== Myosin, essential light chain (mlc-3) in Caenorhabditis elegans [P53014] ==

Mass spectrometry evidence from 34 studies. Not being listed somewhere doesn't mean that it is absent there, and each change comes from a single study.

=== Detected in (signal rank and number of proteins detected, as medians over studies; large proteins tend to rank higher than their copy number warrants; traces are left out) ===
- whole organism [#17 of 3800 (7 studies, 9 to 200)]
- young adult [#36 of 3000 (4 studies, 18 to 160)]
- whole body [#65 of 4900 (10 studies, middle half 41 to 300)]
- L4 larva [#78 of 3800 (2 studies, 19 to 140)]
- dauer larva [#87 of 3100 (1 study)]
- adult worm [#89 of 2100 (1 study)]
- larva [#130 of 3300 (1 study)]
- whole animal [#190 of 4300 (5 studies, 49 to 630)]
- gravid adult [#360 of 3400 (1 study)]
- whole worm [#240 of 1400 (1 study)]
- germline [#430 of 720 (1 study)]
- gonad [#870 of 2500 (1 study)]

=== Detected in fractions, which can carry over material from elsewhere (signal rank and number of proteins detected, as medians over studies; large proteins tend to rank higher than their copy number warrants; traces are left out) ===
- whole animal, polysomes [#110 of 2900 (1 study)]
- whole-animal lysate, soluble fraction [#160 of 4000 (1 study)]
- L4 larva, mitochondria [#290 of 5900 (1 study)]
- whole animal, insoluble fraction [#590 of 3900 (1 study)]

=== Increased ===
- whole day-5 adult Caenorhabditis elegans (smg-1 background strain PD8120) grown at 25°C; D76N β2-microglobulin expression vs control strain: 2-fold (n=3)

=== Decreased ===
- insoluble protein aggregates from Caenorhabditis elegans; day 6 vs day 0, wild type: 1.7-fold (n=3)
- insoluble fraction of lysate from non-synchronized hsp-17 deletion Caenorhabditis elegans heated at 37 °C; added Sip1 vs no added chaperone: 2.4-fold (n=4)
- whole adult C. elegans worms; day 15 vs day 1 of adulthood, wild type: 1.7-fold (n=4)

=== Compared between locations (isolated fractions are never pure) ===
- Caenorhabditis elegans; gonad vs intestine, tissue pooled from five worms: 3.3-fold higher (n=4)